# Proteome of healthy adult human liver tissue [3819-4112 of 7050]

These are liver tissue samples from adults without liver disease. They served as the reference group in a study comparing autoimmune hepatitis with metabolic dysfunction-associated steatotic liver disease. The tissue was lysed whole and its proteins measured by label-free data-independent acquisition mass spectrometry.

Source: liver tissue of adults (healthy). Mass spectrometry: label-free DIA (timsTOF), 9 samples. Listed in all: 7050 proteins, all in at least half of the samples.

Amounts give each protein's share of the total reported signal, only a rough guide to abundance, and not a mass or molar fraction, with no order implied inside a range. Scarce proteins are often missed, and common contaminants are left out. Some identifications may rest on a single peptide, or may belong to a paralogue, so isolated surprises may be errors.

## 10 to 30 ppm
Gene name	Protein id	Name
ABCB8	Q9NUT2	Mitochondrial potassium channel ATP-binding subunit
ABHD2	P08910	Monoacylglycerol lipase ABHD2
ABI3	Q9P2A4	ABI gene family member 3
ACP5	P13686	Tartrate-resistant acid phosphatase type 5
AGPAT5	Q9NUQ2	1-acyl-sn-glycerol-3-phosphate acyltransferase epsilon
AGTRAP	Q6RW13	Type-1 angiotensin II receptor-associated protein
AKAP9	Q99996	A-kinase anchor protein 9
AKT2	P31751	RAC-beta serine/threonine-protein kinase
ALKBH7	Q9BT30	Alpha-ketoglutarate-dependent dioxygenase alkB homolog 7, mitochondrial
ANO6	Q4KMQ2	Anoctamin-6
ARFGAP1	Q8N6T3	ADP-ribosylation factor GTPase-activating protein 1
ARHGAP4	P98171	Rho GTPase-activating protein 4
ARMC8	Q8IUR7	Armadillo repeat-containing protein 8
ATP2B3	Q16720	Plasma membrane calcium-transporting ATPase 3
B4GALT1	P15291	Beta-1,4-galactosyltransferase 1
BABAM1	Q9NWV8	BRISC and BRCA1-A complex member 1
BCAS3	Q9H6U6	BCAS3 microtubule associated cell migration factor
BCCIP	Q9P287	BRCA2 and CDKN1A-interacting protein
BLOC1S1	P78537	Biogenesis of lysosome-related organelles complex 1 subunit 1
BOLA3	Q53S33	BolA-like protein 3
BORCS7	Q96B45	BLOC-1-related complex subunit 7
C19orf25	Q9UFG5	UPF0449 protein C19orf25
C1QB	P02746	Complement C1q subcomponent subunit B
CALB2	P22676	Calretinin
CALCRL	Q16602	Calcitonin gene-related peptide type 1 receptor
CBX1	P83916	Chromobox protein homolog 1
CCAR1	Q8IX12	Cell division cycle and apoptosis regulator protein 1
CCDC25	Q86WR0	Coiled-coil domain-containing protein 25
CCDC6	Q16204	Coiled-coil domain-containing protein 6
CCDC90B	Q9GZT6	Coiled-coil domain-containing protein 90B, mitochondrial
CDC37L1	Q7L3B6	Hsp90 co-chaperone Cdc37-like 1
CEACAM8	P31997	Cell adhesion molecule CEACAM8
CERS4	Q9HA82	Ceramide synthase 4
CHAMP1	Q96JM3	Chromosome alignment-maintaining phosphoprotein 1
CHCHD2	Q9Y6H1	Coiled-coil-helix-coiled-coil-helix domain-containing protein 2
CHD3	Q12873	Chromodomain-helicase-DNA-binding protein 3
CIAO3	Q9H6Q4	Cytosolic iron-sulfur assembly component 3
CLCC1	Q96S66	Chloride channel CLIC-like protein 1
CLDN3	O15551	Claudin-3
CNNM3	Q8NE01	Metal transporter CNNM3
CNOT10	Q9H9A5	CCR4-NOT transcription complex subunit 10
COG3	Q96JB2	Conserved oligomeric Golgi complex subunit 3
COMMD9	Q9P000	COMM domain-containing protein 9
COX15	Q7KZN9	Heme A synthase COX15
COX7A1	P24310	Cytochrome c oxidase subunit 7A1, mitochondrial
CPEB2	Q7Z5Q1	Cytoplasmic polyadenylation element-binding protein 2
CPM	P14384	Carboxypeptidase M
CPSF2	Q9P2I0	Cleavage and polyadenylation specificity factor subunit 2
CRTAP	O75718	Cartilage-associated protein
CTBS	Q01459	Di-N-acetylchitobiase
CWC15	Q9P013	Spliceosome-associated protein CWC15 homolog
CYBB	P04839	NADPH oxidase 2
DCAF7	P61962	DDB1- and CUL4-associated factor 7
DCTPP1	Q9H773	dCTP pyrophosphatase 1
DDC	P20711	Aromatic-L-amino-acid decarboxylase
DDX18	Q9NVP1	ATP-dependent RNA helicase DDX18
DDX23	Q9BUQ8	Probable ATP-dependent RNA helicase DDX23
DES	P17661	Desmin
DNAJC21	Q5F1R6	DnaJ homolog subfamily C member 21
DNM1	Q05193	Dynamin-1
DPY19L1	A0A1B0GW05	Dpy-19 like C-mannosyltransferase 1
DST	Q03001	Dystonin
EFEMP1	Q12805	EGF-containing fibulin-like extracellular matrix protein 1
EFL1	Q7Z2Z2	Elongation factor-like GTPase 1
EFR3A	Q14156	Protein EFR3 homolog A
EIF2B1	Q14232	Translation initiation factor eIF2B subunit alpha
EIF4EBP2	Q13542	Eukaryotic translation initiation factor 4E-binding protein 2
EIPR1	Q53HC9	EARP and GARP complex-interacting protein 1
ELP3	Q9H9T3	Elongator complex protein 3
EMC4	Q5J8M3	ER membrane protein complex subunit 4
EML3	Q32P44	Echinoderm microtubule-associated protein-like 3
EML5	Q05BV3	Echinoderm microtubule-associated protein-like 5
ENDOD1	O94919	Endonuclease domain-containing 1 protein
EPDR1	Q9UM22	Mammalian ependymin-related protein 1
ERLEC1	Q96DZ1	Endoplasmic reticulum lectin 1
ERMP1	Q7Z2K6	Endoplasmic reticulum metallopeptidase 1
ESYT2	H7BXI1	Extended synaptotagmin-2
EXOC2	Q96KP1	Exocyst complex component 2
EXOC3	O60645	Exocyst complex component 3
EXOC5	O00471	Exocyst complex component 5
FAM120B	Q96EK7	Constitutive coactivator of peroxisome proliferator-activated receptor gamma
FAM185A	Q8N0U4	Protein FAM185A
FAM8A1	Q9UBU6	Protein FAM8A1
FEZ2	Q9UHY8	Fasciculation and elongation protein zeta-2
FGD2	Q7Z6J4	FYVE, RhoGEF and PH domain-containing protein 2
FKBP15	Q5T1M5	FK506-binding protein 15
GAPVD1	Q14C86	GTPase-activating protein and VPS9 domain-containing protein 1
GID8	Q9NWU2	Glucose-induced degradation protein 8 homolog
GLE1	Q53GS7	mRNA export factor GLE1
GLIPR2	Q9H4G4	Golgi-associated plant pathogenesis-related protein 1
GLS	O94925	Glutaminase kidney isoform, mitochondrial
GMDS	O60547	GDP-mannose 4,6 dehydratase
GNAO1	P09471	Guanine nucleotide-binding protein G(o) subunit alpha
GOLGA1	Q92805	Golgin subfamily A member 1
GON7	Q9BXV9	EKC/KEOPS complex subunit GON7
GRB14	Q14449	Growth factor receptor-bound protein 14
GSTA4	O15217	Glutathione S-transferase A4
GTF2B	Q00403	Transcription initiation factor IIB
GTF2F2	P13984	General transcription factor IIF subunit 2
GTPBP1	O00178	GTP-binding protein 1
GYG1	P46976	Glycogenin-1
HACD2	Q6Y1H2	Very-long-chain (3R)-3-hydroxyacyl-CoA dehydratase 2
HARS2	P49590	Histidine--tRNA ligase, mitochondrial
HBS1L	Q9Y450	HBS1-like protein
HEATR5B	Q9P2D3	HEAT repeat-containing protein 5B
HEPACAM	Q14CZ8	Hepatic and glial cell adhesion molecule
HGS	O14964	Hepatocyte growth factor-regulated tyrosine kinase substrate
HIKESHI	Q53FT3	Protein Hikeshi
HLA-DQB1	P01920	HLA class II histocompatibility antigen, DQ beta 1 chain
HNF4A	P41235	Hepatocyte nuclear factor 4-alpha
HPN	P05981	Serine protease hepsin
HSPA4L	O95757	Heat shock 70 kDa protein 4L
IDNK	Q5T6J7	Probable gluconokinase
IFT25	Q9Y547	Intraflagellar transport protein 25 homolog
IGHD	P01880	Immunoglobulin heavy constant delta
IGKV1-39/IGKV1D-39	P01597	Immunoglobulin kappa variable 1-39
IGKV1-8	A0A0C4DH67	Immunoglobulin kappa variable 1-8
IGLV1-36	A0A0B4J1U3	Immunoglobulin lambda variable 1-36
IGLV3-19	P01714	Immunoglobulin lambda variable 3-19
IL18	Q14116	Interleukin-18
ISY1	Q9ULR0	Pre-mRNA-splicing factor ISY1 homolog
ITGB5	P18084	Integrin beta-5
IWS1	Q96ST2	Protein IWS1 homolog
KCTD21	Q4G0X4	BTB/POZ domain-containing protein KCTD21
KDM1A	O60341	Lysine-specific histone demethylase 1A
LCP2	Q13094	Lymphocyte cytosolic protein 2
LEFTY2	O00292	Left-right determination factor 2
LEO1	Q8WVC0	RNA polymerase-associated protein LEO1
LETMD1	Q6P1Q0	LETM1 domain-containing protein 1
LIMS2	Q7Z4I7	LIM and senescent cell antigen-like-containing domain protein 2
LIPT2	A6NK58	Octanoyl-[acyl-carrier-protein]:protein N-octanoyltransferase LIPT2, mitochondrial
LONP2	Q86WA8	Lon protease homolog 2, peroxisomal
LRMDA	A0A087WWI0	Leucine-rich melanocyte differentiation-associated protein
LRRC20	Q8TCA0	Leucine-rich repeat-containing protein 20
LXN	Q9BS40	Latexin
MAN2C1	Q9NTJ4	Alpha-mannosidase 2C1
MCRIP1	C9JLW8	Mapk-regulated corepressor-interacting protein 1
ME1	P48163	NADP-dependent malic enzyme
MECR	Q9BV79	Enoyl-[acyl-carrier-protein] reductase, mitochondrial
MED29	M0R3F3	Mediator of RNA polymerase II transcription subunit 29
MERTK	Q12866	Tyrosine-protein kinase Mer
MFF	Q9GZY8	Mitochondrial fission factor
MFN1	Q8IWA4	Mitofusin-1
MGAT1	P26572	Alpha-1,3-mannosyl-glycoprotein 2-beta-N-acetylglucosaminyltransferase
MICAL2	O94851	[F-actin]-monooxygenase MICAL2
MIOS	Q9NXC5	GATOR2 complex protein MIOS
MIPEP	Q99797	Mitochondrial intermediate peptidase
MLX	Q9UH92	Max-like protein X
MLXIPL	Q9NP71	Carbohydrate-responsive element-binding protein
MRPL24	Q96A35	Large ribosomal subunit protein uL24m
MRPL39	Q9NYK5	Large ribosomal subunit protein mL39
MRPL44	Q9H9J2	Large ribosomal subunit protein mL44
MRPS15	P82914	Small ribosomal subunit protein uS15m
MRPS2	Q9Y399	Small ribosomal subunit protein uS2m
MRPS24	Q96EL2	Small ribosomal subunit protein uS3m
MRPS5	P82675	Small ribosomal subunit protein uS5m
MRTO4	Q9UKD2	mRNA turnover protein 4 homolog
MSH2	P43246	DNA mismatch repair protein Msh2
MTSS2	Q765P7	Protein MTSS 2
NAA50	Q9GZZ1	N-alpha-acetyltransferase 50
NADSYN1	Q6IA69	Glutamine-dependent NAD(+) synthetase
NAE1	Q13564	NEDD8-activating enzyme E1 regulatory subunit
NECTIN3	Q9NQS3	Nectin-3
NEDD4L	Q96PU5	E3 ubiquitin-protein ligase NEDD4-like
NHP2	Q9NX24	H/ACA ribonucleoprotein complex subunit 2
NIP7	Q9Y221	60S ribosome subunit biogenesis protein NIP7 homolog
NOM1	Q5C9Z4	Nucleolar MIF4G domain-containing protein 1
NOP2	P46087	28S rRNA (cytosine(4447)-C(5))-methyltransferase
NOP58	Q9Y2X3	Nucleolar protein 58
NR3C1	P04150	Glucocorticoid receptor
OAS2	P29728	2'-5'-oligoadenylate synthase 2
OSBPL9	Q96SU4	Oxysterol-binding protein-related protein 9
OTULIN	Q96BN8	Ubiquitin thioesterase otulin
OXLD1	Q5BKU9	Oxidoreductase-like domain-containing protein 1
PAFAH1B3	Q15102	Platelet-activating factor acetylhydrolase IB subunit alpha1
PDE2A	O00408	cGMP-dependent 3',5'-cyclic phosphodiesterase
PDS5B	Q9NTI5	Sister chromatid cohesion protein PDS5 homolog B
PDSS2	Q86YH6	All trans-polyprenyl-diphosphate synthase PDSS2
PELP1	Q8IZL8	Proline-, glutamic acid- and leucine-rich protein 1
PHAF1	Q9BSU1	Phagosome assembly factor 1
PID1	Q7Z2X4	PTB-containing, cubilin and LRP1-interacting protein
PLCD1	P51178	1-phosphatidylinositol 4,5-bisphosphate phosphodiesterase delta-1
PNPLA4	P41247	Patatin-like phospholipase domain-containing protein 4
POLDIP3	Q9BY77	Polymerase delta-interacting protein 3
POLR3A	O14802	DNA-directed RNA polymerase III subunit RPC1
PPIP5K2	O43314	Inositol hexakisphosphate and diphosphoinositol-pentakisphosphate kinase 2
PPP2R5A	Q15172	Serine/threonine-protein phosphatase 2A 56 kDa regulatory subunit alpha isoform
PPP4C	P60510	Serine/threonine-protein phosphatase 4 catalytic subunit
PRF1	P14222	Perforin-1
PRG2	P13727	Bone marrow proteoglycan
PRKCB	P05771	Protein kinase C beta type
PROS1	P07225	Vitamin K-dependent protein S
PRPF39	Q86UA1	Pre-mRNA-processing factor 39
PRPF4	O43172	U4/U6 small nuclear ribonucleoprotein Prp4
PSMG3	Q9BT73	Proteasome assembly chaperone 3
PTCD3	Q96EY7	Small ribosomal subunit protein mS39
PTK2B	Q14289	Protein-tyrosine kinase 2-beta
PTP4A2	Q12974	Protein tyrosine phosphatase type IVA 2
PUM2	Q8TB72	Pumilio homolog 2
PUS1	Q9Y606	Pseudouridylate synthase 1 homolog
QPCTL	Q9NXS2	Glutaminyl-peptide cyclotransferase-like protein
QTRT1	Q9BXR0	Queuine tRNA-ribosyltransferase catalytic subunit 1
RAB23	Q9ULC3	Ras-related protein Rab-23
RAB27B	O00194	Ras-related protein Rab-27B
RAPGEF2	Q9Y4G8	Rap guanine nucleotide exchange factor 2
RBM17	Q96I25	Splicing factor 45
RELN	P78509	Reelin
RENBP	P51606	N-acylglucosamine 2-epimerase
RIGI	O95786	Antiviral innate immune response receptor RIG-I
RING1	Q06587	E3 ubiquitin-protein ligase RING1
RNMT	O43148	mRNA cap guanine-N(7) methyltransferase
RPF2	Q9H7B2	Ribosome production factor 2 homolog
RPL7L1	Q6DKI1	Ribosomal protein uL30-like
RPS29	P62273	Small ribosomal subunit protein uS14
RRAGC	Q9HB90	Ras-related GTP-binding protein C
RRAS2	P62070	Ras-related protein R-Ras2
RRM2B	Q7LG56	Ribonucleoside-diphosphate reductase subunit M2 B
RUFY3	Q7L099	Protein RUFY3
RYR1	P21817	Ryanodine receptor 1
SAP30BP	Q9UHR5	SAP30-binding protein
SC5D	O75845	Lathosterol oxidase
SCAF4	O95104	SR-related and CTD-associated factor 4
SEC62	Q99442	Translocation protein SEC62
SELENOI	Q9C0D9	Ethanolaminephosphotransferase 1
SENP8	Q96LD8	Sentrin-specific protease 8
SETD3	Q86TU7	Actin-histidine N-methyltransferase
SIK3	Q9Y2K2	Serine/threonine-protein kinase SIK3
SIL1	Q9H173	Nucleotide exchange factor SIL1
SIRPA	P78324	Tyrosine-protein phosphatase non-receptor type substrate 1
SLC27A1	Q6PCB7	Long-chain fatty acid transport protein 1
SLC35A3	A0A1W2PNF0	Solute carrier family 35 member A3
SMARCE1	Q969G3	SWI/SNF-related matrix-associated actin-dependent regulator of chromatin subfamily E member 1
SMC1A	Q14683	Structural maintenance of chromosomes protein 1A
SMYD2	Q9NRG4	N-lysine methyltransferase SMYD2
SPARC	P09486	SPARC
SPAST	Q9UBP0	Spastin
SPHK2	Q9NRA0	Sphingosine kinase 2
SRD5A2	P31213	3-oxo-5-alpha-steroid 4-dehydrogenase 2
SRPK2	P78362	SRSF protein kinase 2
SS18	Q15532	Protein SSXT
SSU72	Q9NP77	RNA polymerase II subunit A C-terminal domain phosphatase SSU72
ST3GAL1	Q11201	CMP-N-acetylneuraminate-beta-galactosamide-alpha-2,3-sialyltransferase 1
STK4	Q13043	Serine/threonine-protein kinase 4
STX18	Q9P2W9	Syntaxin-18
SUMF1	Q8NBK3	Formylglycine-generating enzyme
SUN1	O94901	SUN domain-containing protein 1
SYK	P43405	Tyrosine-protein kinase SYK
SYNRG	Q9UMZ2	Synergin gamma
TAF7	Q15545	Transcription initiation factor TFIID subunit 7
TAP1	Q03518	Antigen peptide transporter 1
TBCD	A0A804HHW7	Tubulin-specific chaperone D
TCOF1	Q13428	Treacle protein
TERF2IP	Q9NYB0	Telomeric repeat-binding factor 2-interacting protein 1
TIAL1	Q01085	Nucleolysin TIAR
TIMM13	Q9Y5L4	Mitochondrial import inner membrane translocase subunit Tim13
TIMM29	Q9BSF4	Mitochondrial import inner membrane translocase subunit Tim29
TJP3	O95049	Tight junction protein ZO-3
TLE5	Q08117	TLE family member 5
TMEM11	P17152	Transmembrane protein 11, mitochondrial
TMEM222	Q9H0R3	Transmembrane protein 222
TMEM63B	Q5T3F8	Mechanosensitive cation channel TMEM63B
TOP2B	Q02880	DNA topoisomerase 2-beta
TOX4	O94842	TOX high mobility group box family member 4
TP53I3	Q53FA7	Quinone oxidoreductase PIG3
TPK1	Q9H3S4	Thiamine pyrophosphokinase 1
TRAPPC6B	Q86SZ2	Trafficking protein particle complex subunit 6B
TRAPPC8	Q9Y2L5	Trafficking protein particle complex subunit 8
TREX1	Q9NSU2	Three-prime repair exonuclease 1
TRIP11	Q15643	Thyroid receptor-interacting protein 11
TSPAN4	O14817	Tetraspanin-4
TSPAN6	O43657	Tetraspanin-6
TSR2	Q969E8	Pre-rRNA-processing protein TSR2 homolog
TTC39B	Q5VTQ0	Tetratricopeptide repeat protein 39B
TXNDC15	Q96J42	Thioredoxin domain-containing protein 15
UBE2G1	P62253	Ubiquitin-conjugating enzyme E2 G1
UBE3A	Q05086	Ubiquitin-protein ligase E3A
UGT3A1	Q6NUS8	UDP-glucuronosyltransferase 3A1
UQCC2	Q9BRT2	Ubiquinol-cytochrome c reductase complex assembly factor 2
USP39	Q53GS9	Ubiquitin carboxyl-terminal hydrolase 39
VAC14	Q08AM6	Protein VAC14 homolog
VCAM1	P19320	Vascular cell adhesion protein 1
VMP1	Q96GC9	Vacuole membrane protein 1
VPS13C	Q709C8	Intermembrane lipid transfer protein VPS13C
VPS35L	Q7Z3J2	VPS35 endosomal protein-sorting factor-like
VWA5A	O00534	von Willebrand factor A domain-containing protein 5A
WARS2	Q9UGM6	Tryptophan--tRNA ligase, mitochondrial
WDR13	Q9H1Z4	WD repeat-containing protein 13
WDR18	Q9BV38	WD repeat-containing protein 18
WFS1	O76024	Wolframin
XIAP	P98170	E3 ubiquitin-protein ligase XIAP
XPO5	Q9HAV4	Exportin-5
YKT6	O15498	Synaptobrevin homolog YKT6
YY1	P25490	Transcriptional repressor protein YY1
ZEB2	O60315	Zinc finger E-box-binding homeobox 2